**srk1 (Serine/threonine-protein kinase srk1), Schizosaccharomyces pombe**

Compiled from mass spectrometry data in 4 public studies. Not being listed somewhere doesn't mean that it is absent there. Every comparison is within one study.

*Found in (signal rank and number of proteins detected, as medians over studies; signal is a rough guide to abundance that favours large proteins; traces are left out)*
- cultured cells | #1400 of 2400 (3 studies, 1300 to 1500)

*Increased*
- phosphate-free medium for 4 h vs before starvation, in Schizosaccharomyces pombe whole-cell lysates: 2.3×
- phosphate-free medium for 8 h vs before starvation, in Schizosaccharomyces pombe whole-cell lysates: 2.9×
- phosphate-free medium for 12 h vs before starvation, in Schizosaccharomyces pombe whole-cell lysates: 2.9×
- phosphate-free medium for 24 h vs before starvation, in Schizosaccharomyces pombe whole-cell lysates: 2.7×